Title: Caenorhabditis elegans Protein sumv-1 (sumv-1) [P46582]

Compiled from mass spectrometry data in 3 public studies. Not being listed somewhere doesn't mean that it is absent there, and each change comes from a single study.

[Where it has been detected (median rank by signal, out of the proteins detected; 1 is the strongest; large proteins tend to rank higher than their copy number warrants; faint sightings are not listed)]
- young adult [#3600 of 5400 (1 study)]

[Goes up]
- 1-day-old adult Caenorhabditis elegans sek-1 mutant worms; cisplatin (300 ug/ml, 6 h) vs untreated, in sek-1 mutants: 1.5x (n=4)

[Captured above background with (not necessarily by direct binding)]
- streptavidin pull-downs of biotinylated proteins from whole Caenorhabditis elegans animals; DAF-16::TurboID pull-down vs control line pull-down, wild-type background: 62x (n=3)
- streptavidin pull-downs of biotinylated proteins from whole Caenorhabditis elegans animals; DAF-16::TurboID pull-down in daf-2(e1370) vs control line pull-down: 290x (n=3)
- streptavidin pull-downs from Caenorhabditis elegans worms; UFD-3 TurboID pull-down vs no TurboID control: 11x (n=3)